Bacteroides thetaiotaomicron proteome in anaerobic co-culture with Agathobacter rectalis [1-221 of 1991]

Bacteroides thetaiotaomicron was grown anaerobically in mGAM medium together with Agathobacter rectalis, a butyrate-producing Firmicute. Whole pellets of the mixed culture were digested and measured by label-free DIA mass spectrometry. Only peptides assigned to B. thetaiotaomicron were used here, so the list describes that species' proteome within the mixture. A. rectalis made up most of the biomass in this pairing.

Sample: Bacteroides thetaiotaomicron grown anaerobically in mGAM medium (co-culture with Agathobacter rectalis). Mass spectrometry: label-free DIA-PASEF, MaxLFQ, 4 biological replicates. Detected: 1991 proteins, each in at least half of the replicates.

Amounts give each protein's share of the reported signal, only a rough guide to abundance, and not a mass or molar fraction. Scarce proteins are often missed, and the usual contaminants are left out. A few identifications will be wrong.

| gene name | accession | protein name | amount (ppm) |
| --- | --- | --- | --- |
| BT_0565 | Q8AAA0 | Heat shock protein | 20000 |
| groEL | Q8A6P8 | Chaperonin GroEL | 14000 |
| BT_4263 | Q89ZV8 | Glyceraldehyde-3-phosphate dehydrogenase | 13000 |
| pckA | Q8A414 | Phosphoenolpyruvate carboxykinase (ATP) | 12000 |
| tuf | Q8A463 | Elongation factor Tu | 10000 |
| tpx | Q8A845 | Thiol peroxidase | 9800 |
| groES | Q8A6P7 | Co-chaperonin GroES | 9700 |
| rplK | Q8A465 | Large ribosomal subunit protein uL11 | 9200 |
| dnaK | Q89YW6 | Chaperone protein DnaK | 8500 |
| BT_3823 | Q8A144 | Bacterioferritin-related protein | 7700 |
| BT_1373 | Q8A801 | Ferritin | 7400 |
| BT_0789 | Q8A9M6 | Malonyl CoA-acyl carrier protein transacylase | 6800 |
| rplA | Q8A466 | Large ribosomal subunit protein uL1 | 6500 |
| BT_1691 | Q8A734 | Fructose-bisphosphate aldolase | 6400 |
| tpiA | Q8A0U2 | Triosephosphate isomerase | 6200 |
| rplL | Q8A468 | Large ribosomal subunit protein bL12 | 6200 |
| BT_4345 | Q89ZN2 | Small ribosomal subunit protein bS1 | 6000 |
| pgk | Q8A753 | Phosphoglycerate kinase | 6000 |
| rpsH | Q8A490 | Small ribosomal subunit protein uS8 | 5900 |
| BT_2165 | Q8A5S3 | Two-component system response regulator | 5700 |
| rplS | Q8A4V8 | Large ribosomal subunit protein bL19 | 5600 |
| BT_2510 | Q8A4T7 | Malate dehydrogenase | 5500 |
| tsf | Q8A0Z3 | Elongation factor Ts | 5500 |
| acpP | Q8A2E6 | Acyl carrier protein | 5200 |
| rpsQ1 | Q8A485 | Small ribosomal subunit protein uS17A | 5200 |
| rpmE2 | Q8A733 | Large ribosomal subunit protein bL31B | 5100 |
| rplC | Q8A476 | Large ribosomal subunit protein uL3 | 5000 |
| BT_0173 | Q8ABD7 | GGGtGRT protein | 4800 |
| fusA | Q8A474 | Elongation factor G | 4700 |
| BT_3080 | Q8A375 | Cysteine synthase | 4600 |
| BT_3852 | Q8A119 | Major outer membrane protein OmpA | 4500 |
| mdh | Q8A0W0 | Malate dehydrogenase | 4500 |
| rplW | Q8A478 | Large ribosomal subunit protein uL23 | 4400 |
| BT_1391 | Q8A7Y3 | Bacterial outer membrane protein | 4400 |
| rpsJ | Q8A475 | Small ribosomal subunit protein uS10 | 4400 |
| BT_2844 | Q8A3W0 | TPR domain protein | 4300 |
| rplF | Q8A491 | Large ribosomal subunit protein uL6 | 4300 |
| rplM | Q8A0Z6 | Large ribosomal subunit protein uL13 | 4300 |
| rpsB | Q8A0Z4 | Small ribosomal subunit protein uS2 | 4200 |
| BT_2736 | Q8A467 | Large ribosomal subunit protein uL10 | 4100 |
| BT_0157 | Q8ABF3 | DUF4251 domain-containing protein | 4100 |
| BT_0900 | Q8A9B5 | Tetratricopeptide repeat family protein | 4000 |
| BT_4614 | Q89YW7 | DUF306 domain-containing protein | 4000 |
| BT_1312 | Q8A862 | Serine protease | 3900 |
| rplO | Q8A495 | Large ribosomal subunit protein uL15 | 3900 |
| BT_4649 | Q89YT2 | DUF4890 domain-containing protein | 3800 |
| BT_0418 | Q8AAP6 | Outer membrane porin F | 3800 |
| BT_2493 | Q8A4V4 | ROK family transcriptional repressor, with glucokinase domain | 3700 |
| BT_0914a | E7MCA4 | DUF4295 domain-containing protein | 3600 |
| BT_1499 | Q8A7M5 | DNA-binding protein HU | 3500 |
| BT_1847 | Q8A6N0 | Transcriptional regulator, AraC/XylS family | 3500 |
| BT_0174 | Q8ABD6 | NifU homolog involved in Fe-S cluster formation | 3400 |
| BT_1998 | Q8A688 | Anaerobic ribonucleoside-triphosphate reductase | 3400 |
| rpmA | Q89ZR3 | Large ribosomal subunit protein bL27 | 3400 |
| guaB | Q8A126 | Inosine-5'-monophosphate dehydrogenase | 3400 |
| BT_2256 | Q8A5I3 | Fumarate hydratase class I | 3300 |
| rpsI | Q8A0Z5 | Small ribosomal subunit protein uS9 | 3300 |
| BT_2229 | Q8A5L0 | Thioredoxin | 3300 |
| BT_3358 | Q8A2E7 | 3-oxoacyl-[acyl-carrier-protein] synthase 2 | 3200 |
| BT_4188 | Q8A033 | Enoyl-[acyl-carrier-protein] reductase [NADH] | 3200 |
| BT_1104 | Q8A8R3 | Small heat shock protein | 3200 |
| BT_3723 | Q8A1E3 | Outer membrane protein OmpH | 3100 |
| rpsC | Q8A482 | Small ribosomal subunit protein uS3 | 3100 |
| rplD | Q8A477 | Large ribosomal subunit protein uL4 | 3100 |
| clpB | Q89YY3 | Chaperone protein ClpB | 3000 |
| glsA | Q8A4M8 | Glutaminase | 3000 |
| pfp | Q8AB05 | Pyrophosphate--fructose 6-phosphate 1-phosphotransferase | 3000 |
| BT_3692 | Q8A1G9 | Phosphate acetyltransferase | 3000 |
| BT_2755 | Q8A448 | Aspartate ammonia-lyase | 3000 |
| BT_3771 | Q8A195 | 3-oxoacyl-[acyl-carrier-protein] reductase | 3000 |
| BT_0370 | Q8AAU4 | Galactokinase | 2900 |
| eno | Q89Z05 | Enolase | 2900 |
| rplQ | Q8A4A3 | Large ribosomal subunit protein bL17 | 2800 |
| BT_0910 | Q8A9A5 | Magnesium chelatase, subunit I | 2800 |
| BT_1293 | Q8A881 | Alpha-glucan phosphorylase | 2800 |
| BT_2741 | Q8A462 | Sigma-54 modulation protein | 2700 |
| rplN | Q8A486 | Large ribosomal subunit protein uL14 | 2700 |
| BT_2272 | Q8A5G7 | Chromosome partition protein Smc | 2600 |
| BT_4595 | Q89YY5 | Uncharacterized protein | 2600 |
| ahcY | Q8A407 | Adenosylhomocysteinase | 2600 |
| BT_1979 | Q8A6A6 | Meso-diaminopimelate D-dehydrogenase | 2600 |
| gpmI | Q8A287 | 2,3-bisphosphoglycerate-independent phosphoglycerate mutase | 2500 |
| BT_2977 | Q8A3H7 | Peptidyl-prolyl cis-trans isomerase | 2500 |
| BT_3182 | Q8A2X3 | Rubrerythrin | 2500 |
| atpD | Q8A9V4 | ATP synthase subunit beta | 2500 |
| BT_3841 | Q8A130 | FKBP-type peptidyl-prolyl cis-transisomerase (Trigger factor) | 2500 |
| BT_3769 | Q8A197 | DUF4890 domain-containing protein | 2500 |
| efp | Q8A1F7 | Elongation factor P | 2500 |
| rpsD | Q8A4A1 | Small ribosomal subunit protein uS4 | 2500 |
| BT_1659 | Q8A766 | fructose-bisphosphate aldolase | 2500 |
| BT_3443 | Q8A263 | YqeY-like protein | 2400 |
| BT_1548 | Q8A7H6 | Phosphoglucomutase phosphomannomutase | 2400 |
| rplU | Q89ZR2 | Large ribosomal subunit protein bL21 | 2400 |
| pfkA2 | Q8A624 | ATP-dependent 6-phosphofructokinase 2 | 2400 |
| BT_4676 | Q89YQ5 | Periplasmic protein | 2300 |
| pyrE | Q8A1D5 | Orotate phosphoribosyltransferase | 2300 |
| BT_3054 | Q8A3A0 | succinate dehydrogenase | 2300 |
| BT_1747 | Q8A6X8 | Pyruvate-flavodoxin oxidoreductase | 2300 |
| BT_1072 | Q8A8U5 | DUF4251 domain-containing protein | 2300 |
| rpsP | Q9RQ15 | Small ribosomal subunit protein bS16 | 2200 |
| BT_3392 | Q8A2B3 | Nitroreductase | 2200 |
| BT_4368 | Q89ZK9 | Uncharacterized protein | 2200 |
| BT_1685 | Q8A740 | Lactoylglutathione lyase and related protein | 2200 |
| nagB | Q8A094 | Glucosamine-6-phosphate deaminase | 2200 |
| BT_1435 | Q8A7T9 | YtxH domain-containing protein | 2200 |
| adk | Q89ZJ0 | Adenylate kinase | 2100 |
| htpG | Q8A9B8 | Chaperone protein HtpG | 2100 |
| purH | Q8A155 | Bifunctional purine biosynthesis protein PurH | 2100 |
| rpsO | Q8A418 | Small ribosomal subunit protein uS15 | 2100 |
| rpsG | Q8A473 | Small ribosomal subunit protein uS7 | 2100 |
| prmA | Q8AAZ8 | Ribosomal protein L11 methyltransferase | 2100 |
| BT_3055 | Q8A399 | Succinate dehydrogenase iron-sulfur protein | 2000 |
| mgsA | Q8A8R9 | Methylglyoxal synthase | 2000 |
| greA | Q8A4N4 | Transcription elongation factor GreA | 2000 |
| BT_3808 | Q8A159 | Nucleotidyltransferase family protein | 2000 |
| BT_1194 | Q8A8H3 | Outer membrane protein, OmpA family | 2000 |
| rplP | Q8A483 | Large ribosomal subunit protein uL16 | 2000 |
| BT_0216 | Q8AB94 | Rubrerythrin | 2000 |
| serC | Q8A8L4 | Phosphoserine aminotransferase | 2000 |
| glyA | Q8A9S7 | Serine hydroxymethyltransferase | 1900 |
| nqrA | Q8A8K7 | Na(+)-translocating NADH-quinone reductase subunit A | 1900 |
| BT_1152 | Q8A8L5 | D-3-phosphoglycerate dehydrogenase | 1900 |
| BT_0347 | Q8AAW5 | transketolase | 1900 |
| rpmD | Q8A494 | Large ribosomal subunit protein uL30 | 1800 |
| gpmA2 | Q8A765 | 2,3-bisphosphoglycerate-dependent phosphoglycerate mutase 2 | 1800 |
| rpsS | Q8A480 | Small ribosomal subunit protein uS19 | 1800 |
| BT_0631a | E7MCA2 | Winged helix-turn-helix domain-containing protein | 1800 |
| BT_2812 | Q8A3Z2 | Alkyl hydroperoxide reductase C | 1800 |
| BT_2840 | Q8A3W4 | O-methyltransferase | 1800 |
| BT_1804 | Q8A6S2 | Protein FixA | 1800 |
| rplE | Q8A488 | Large ribosomal subunit protein uL5 | 1800 |
| BT_1805 | Q8A6S1 | Electron transfer flavoprotein alpha-subunit | 1700 |
| BT_0644 | Q8AA21 | Pyruvate, phosphate dikinase | 1700 |
| BT_0883 | Q8A9D2 | C4-type zinc ribbon domain-containing protein | 1700 |
| rpsE | Q8A493 | Small ribosomal subunit protein uS5 | 1700 |
| ackA | Q8A1G8 | Acetate kinase | 1700 |
| BT_1806 | Q8A6S0 | Acyl-CoA dehydrogenase | 1700 |
| pnp | Q8A4N6 | Polyribonucleotide nucleotidyltransferase | 1700 |
| BT_2388 | Q8A554 | Uncharacterized protein | 1700 |
| susE | G8JZT0 | Outer membrane protein SusE | 1600 |
| rpsK | Q8A4A0 | Small ribosomal subunit protein uS11 | 1600 |
| rplV | Q8A481 | Large ribosomal subunit protein uL22 | 1600 |
| BT_1579 | Q8A7E5 | DUF4468 domain-containing protein | 1600 |
| BT_2074 | Q8A612 | Ketol-acid reductoisomerase | 1600 |
| gdhA | P94598 | Glutamate dehydrogenase | 1600 |
| BT_0187 | Q8ABC3 | Possible Pirin family protein | 1600 |
| susD | Q8A1G2 | Starch-binding protein SusD | 1600 |
| BT_2759 | Q8A444 | DUF2795 domain-containing protein | 1600 |
| BT_2830 | Q8A3X4 | DNA-binding protein HU-beta | 1500 |
| BT_3744 | Q8A1C2 | Outer membrane protein beta-barrel domain-containing protein | 1500 |
| BT_2157 | Q8A5T1 | 3-keto-disaccharide hydrolase | 1500 |
| rplX | Q8A487 | Large ribosomal subunit protein uL24 | 1500 |
| BT_2570 | Q8A4M9 | Glutamate decarboxylase | 1500 |
| BT_4041 | Q8A0I0 | DUF349 domain-containing protein | 1500 |
| BT_1292 | Q8A882 | Thiol:disulfide interchange protein | 1500 |
| BT_1107 | Q8A8R0 | Ferritin | 1500 |
| BT_0373 | Q8AAU1 | Phosphohexomutase | 1500 |
| queA | Q8A2U1 | S-adenosylmethionine:tRNA ribosyltransferase-isomerase | 1500 |
| BT_2079 | Q8A607 | Peptidyl-prolyl cis-trans isomerase | 1500 |
| BT_0748 | Q8A9R7 | ribose-phosphate diphosphokinase | 1500 |
| rpsR | Q8A5S6 | Small ribosomal subunit protein bS18 | 1500 |
| BT_0807 | Q8A9K8 | DnaK suppressor protein, putative | 1400 |
| susB | G8JZS4 | Glucan 1,4-alpha-glucosidase SusB | 1400 |
| purC | Q8A004 | Phosphoribosylaminoimidazole-succinocarboxamide synthase | 1400 |
| BT_1375 | Q8A7Z9 | Aspartokinase | 1400 |
| BT_1615 | Q8A7B0 | Cytosol non-specific dipeptidase | 1400 |
| aspS | Q8A9E3 | Aspartate--tRNA ligase | 1400 |
| clpP | Q8A129 | ATP-dependent Clp protease proteolytic subunit | 1400 |
| rplY | Q89YZ1 | Large ribosomal subunit protein bL25 | 1400 |
| guaA2 | Q8A525 | Putative GMP synthase [glutamine-hydrolyzing] 2 | 1400 |
| asnS | Q8A0Z8 | Asparagine--tRNA ligase | 1400 |
| susF | G8JZS6 | Outer membrane protein SusF | 1400 |
| BT_2522 | Q8A4S5 | Xaa-Pro aminopeptidase | 1400 |
| BT_3840 | Q8A131 | RNA-binding protein rbpA | 1400 |
| BT_2158 | Q8A5T0 | Dehydrogenase | 1300 |
| rpmB | Q8A999 | Large ribosomal subunit protein bL28 | 1300 |
| BT_0329 | Q8AAY3 | Ketoisovalerate oxidoreductase subunit vorA | 1300 |
| BT_3724 | Q8A1E2 | Cationic outer membrane protein | 1300 |
| BT_2415 | Q8A529 | Aminotransferase | 1300 |
| BT_1686 | Q8A739 | Propionyl-CoA carboxylase beta chain | 1300 |
| BT_1526 | Q8A7J8 | Inositol-3-phosphate synthase 1 | 1300 |
| BT_4371 | Q89ZK6 | Peptidyl-prolyl cis-trans isomerase | 1300 |
| BT_0837 | Q8A9H8 | endopeptidase La | 1300 |
| tal | Q8A767 | Probable transaldolase | 1300 |
| BT_1812 | Q8A6R4 | Chaperone DnAJ | 1300 |
| rplB | Q8A479 | Large ribosomal subunit protein uL2 | 1300 |
| pgi | Q8A5W2 | Glucose-6-phosphate isomerase | 1300 |
| proS | Q8A988 | Proline--tRNA ligase | 1300 |
| BT_0766 | Q8A9P9 | Tetratricopeptide repeat protein | 1300 |
| BT_3844 | Q8A127 | DNA helicase RecQ | 1200 |
| BT_3901a | E7MCB0 | Conserved hypothetical membrane protein | 1200 |
| zwf | Q8A8E6 | Glucose-6-phosphate 1-dehydrogenase | 1200 |
| BT_1222 | Q8A8E5 | 6-phosphogluconate dehydrogenase, decarboxylating | 1200 |
| BT_2403 | Q8A541 | Aspartokinase/homoserine dehydrogenase | 1200 |
| BT_1219 | Q8A8E8 | Peroxidase family protein | 1200 |
| rpoB | Q8A469 | DNA-directed RNA polymerase subunit beta | 1200 |
| BT_0256 | Q8AB55 | Uncharacterized protein | 1200 |
| recA | Q45791 | Protein RecA | 1200 |
| BT_2527 | Q8A4S0 | Uridine kinase (Uridine monophosphokinase) | 1200 |
| BT_4445 | Q89ZD2 | AAA-ATPase-like domain-containing protein | 1200 |
| rpsM | Q8A499 | Small ribosomal subunit protein uS13 | 1200 |
| susC | Q8A1G1 | TonB-dependent receptor SusC | 1200 |
| BT_0627 | Q8AA38 | Probable transcriptional regulatory protein BT_0627 | 1200 |
| secD | Q8A3W9 | Multifunctional fusion protein | 1200 |
| rpmG | Q8A9A0 | Large ribosomal subunit protein bL33 | 1200 |
| rplR | Q8A492 | Large ribosomal subunit protein uL18 | 1100 |
| BT_3950 | Q8A0S1 | Phosphoglucomutase/phosphomannomutase | 1100 |
| pyrG | Q8AA75 | CTP synthase | 1100 |
| BT_0643 | Q8AA22 | Uncharacterized RNA methyltransferase BT_0643 | 1100 |
| rpoA | Q8A4A2 | DNA-directed RNA polymerase subunit alpha | 1100 |
| rpoC | Q8A470 | DNA-directed RNA polymerase subunit beta' | 1100 |
| grpE | Q8A8C4 | Protein GrpE | 1100 |
| BT_2167 | Q8A5S1 | Elongation factor G | 1100 |
| BT_2183 | Q8A5Q5 | Winged helix DNA-binding domain-containing protein | 1100 |
| BT_1917 | Q8A6G7 | Propionyl-CoA carboxylase beta chain | 1100 |
| BT_1784 | Q8A6U2 | Uncharacterized protein | 1100 |
| BT_2841 | Q8A3W3 | Pyruvate kinase | 1100 |
| BT_3802 | Q8A165 | Peptidyl-prolyl cis-trans isomerase | 1100 |
| BT_3146 | Q8A309 | TenA family transcriptional activator-like protein | 1100 |
| rpsN | Q8A489 | Small ribosomal subunit protein uS14 | 1100 |
| BT_3562 | Q8A1U6 | Endonuclease YhcR N-terminal domain-containing protein | 1100 |

Chaperones (a heat shock protein, GroEL, GroES, DnaK), glycolytic enzymes, phosphoenolpyruvate carboxykinase and ribosomal proteins lead the list. Ferritin and a bacterioferritin-related protein also rank high. Because B. thetaiotaomicron is the minority partner, its low-abundance proteins are harder to detect than in pure culture. The four replicates are aliquots of a single co-culture, so they reflect technical rather than biological variation.